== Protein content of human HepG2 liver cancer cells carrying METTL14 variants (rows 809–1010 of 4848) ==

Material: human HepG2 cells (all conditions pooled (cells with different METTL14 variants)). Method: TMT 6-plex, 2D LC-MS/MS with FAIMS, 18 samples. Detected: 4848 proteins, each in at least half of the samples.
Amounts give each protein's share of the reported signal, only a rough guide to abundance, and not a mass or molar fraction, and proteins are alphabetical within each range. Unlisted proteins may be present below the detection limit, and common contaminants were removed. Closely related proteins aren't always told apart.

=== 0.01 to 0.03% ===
ABCF1
ACADS
ACOT7
ACSL3
ACSS3
ADSS2
AGT
AKR7A2
ALDOC
ANP32E
AP1M1
AP3B1
APEX1
ARAP1
ARFGAP1
ATXN10
BAG2
BAG6
BCAP31
BCLAF1
BLMH
C4A
CAD
CAPRIN1
CARM1
CBR1
CDC42
CDK6
CHORDC1
CLINT1
CMBL
CNN2
CNPY2
COLGALT1
COPE
CPNE3
CPVL
CRKL
CSNK2B
CTPS1
CTSA
CTSC
CYP27A1
CYP51A1
DCTPP1
DDI2
DDX1
DHRS1
DSP
DSTN
ECPAS
EEF1E1
EIF1AX
EIF2S1
EIF2S2
EIF3K
EIF4G2
ENO2
EPPK1
FABP5
FARP1
FARSB
FGA
FKBP3
FKBP5
G3BP1
GFM1
GLB1
GLDC
GNAI2
GNAS
GPC3
GPD1
GRB2
GRHPR
HIBADH
HIBCH
HLA-A/HLA-H
HNRNPL
HSD17B10
HSDL2
HSPB1
IDI1
ISOC1
IST1
JUP
KLC4
LAMA5
LMAN2
LRRC59
MATR3
MCM5
MESD
MOGS
MOV10
MRPS23
MRPS7
MRPS9
MTAP
MYH10
NAA15
NLN
NMT1
NONO
NSDHL
NSUN2
NT5DC1
NUCB2
NUP133
OGDH
P4HA2
PAFAH1B1
PCMT1
PDLIM5
PDPR
PFDN4
PFDN5
PGK2
PHB1
PHPT1
PIPOX
PLPBP
PMM2
PMPCB
PNP
PRPS1
PRPSAP1
PRRC1
PRXL2A
PSMD5
PSMD7
PSMF1
PSPH
RAB10
RAB18
RALY
RBBP9
RBMX/RBMXL1
RO60
RPA1
RPL14
RPL32
RPL36AL
RPLP1
RPN2
RPRD1B
RPS10/RPS10P5
RPS21
RPS28
RTCB
RTN4
S100A13
S100P
SAR1A
SCRN1
SDHB
SEC24C
SEC24D
SELENBP1
SF3A1
SFPQ
SLC1A5
SLC39A14
SMS
SNRPA1
SNRPB2
SNTB1
SNX2
SNX5
SORT1
SRC
SRM
SRP14
SRP54
SRP72
SRP9
SRSF3
STARD10
STK26
SUPT16H
SURF4
TBCB
THUMPD1
TIMM44
TMX1
TOMM70
TPMT
TPP1
TPT1
TTLL12
TXNDC17
U2SURP
UBA6
UBE2I
UBE2K
UBE2L3/UBE2L5
VBP1
VPS26A
VPS4A
WDR77
XPO7
XRN2